# TUBA3C (Tubulin alpha-3C chain), Homo sapiens

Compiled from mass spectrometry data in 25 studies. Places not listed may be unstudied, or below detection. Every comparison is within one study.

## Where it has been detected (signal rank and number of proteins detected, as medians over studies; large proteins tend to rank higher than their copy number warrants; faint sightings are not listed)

  midbrain organoids | no. 20 of 6300 (1 study)
  C-33 A cells | no. 16 of 1400 (1 study)
  SiHa cells | no. 21 of 1400 (1 study)
  H1299 cells | no. 310 of 5700 (2 studies, 24 to 590)
  giant cell tumor of bone cells | no. 380 of 7000 (1 study)
  pancreatic cancer cell lines | no. 300 of 3500 (1 study)
  motor cortex | no. 440 of 3000 (1 study)
  bronchoalveolar lavage fluid | no. 1300 of 4600 (1 study)
  LN-229 cells | no. 1100 of 2900 (1 study)
  municipal wastewater influent (microbial community with Homo sapiens) | no. 2300 of 9000 (1 study)
  sonicate fluid | no. 1600 of 2700 (1 study)
  HT-1080 cells | no. 3100 of 8900 (1 study)
  glioblastoma cells | no. 2200 of 3200 (1 study)
  colon organoids | no. 4200 of 7400 (1 study)
  prefrontal cortex | no. 5700 of 8500 (1 study)

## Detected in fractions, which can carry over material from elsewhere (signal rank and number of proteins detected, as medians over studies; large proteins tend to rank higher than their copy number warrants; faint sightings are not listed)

  bronchial epithelial cells, mucus | no. 68 of 4000 (1 study)
  nasal epithelial cells, mucus | no. 82 of 4000 (1 study)
  Jurkat cells, extracellular vesicles | no. 62 of 1600 (1 study)
  pancreatic cancer cell lines, cell surface | no. 130 of 3600 (1 study)
  HEK293T cells, lysosomes | no. 140 of 2700 (1 study)
  pancreatic cancer cell lines, culture medium | no. 180 of 1800 (1 study)
  pancreatic cancer cell lines, nucleus | no. 330 of 2800 (1 study)

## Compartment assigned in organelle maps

  cytosol | SGBS adipocytes, SGBS preadipocytes

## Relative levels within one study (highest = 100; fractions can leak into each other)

  pleura cancer cell lines 100, kidney cancer cell lines 94, central nervous system cancer cell lines 87, bone cancer cell lines 83, down to upper aerodigestive tract cancer cell lines 36
  U2OS cells 100, RPE1 cells 49, HCT116 cells 17, HEK293T cells 13

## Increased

  human A549 lung carcinoma cells | PRDX6 knockdown vs control siRNA | 2.3× (n=3)
  human A549 lung carcinoma cells | PRDX6 knockdown vs control siRNA, both with 4 Gy ionizing radiation | 2.9× (n=3)

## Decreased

  laser-microdissected inner epidermis (excluding stratum corneum) of human skin biopsies | lesional vs non-lesional skin of psoriasis patients | 2.1× (n=8)
  laser-microdissected inner epidermis (excluding stratum corneum) of human skin biopsies | lesional psoriasis skin vs healthy control skin | 1.9× (n=8)
  human LN-229 glioblastoma cells stably expressing shRNA | HOTAIRM1 shRNA knockdown vs non-target shRNA | 1.7× (n=4)
  sonicate fluid from arthroplasty components removed at revision surgery from people | periprosthetic joint infection vs non-infectious arthroplasty failure | 1.6× (n=24)

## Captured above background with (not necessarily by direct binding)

  anti-FLAG pull-downs from mitochondria of human HEK293T cells | TOMM22-FLAG pull-down vs empty vector pull-down, both after tBu-PhoX crosslinking | 3.4× (n=5)
  anti-GFP pull-downs from human U2OS cells | GFP-VPS4a pull-down vs GFP control pull-down | quantified only in VPS4a bait (n=3)

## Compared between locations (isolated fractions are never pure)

  Homo sapiens | cultured fibroblasts vs cultured keratinocytes | 7.5× higher (n=5)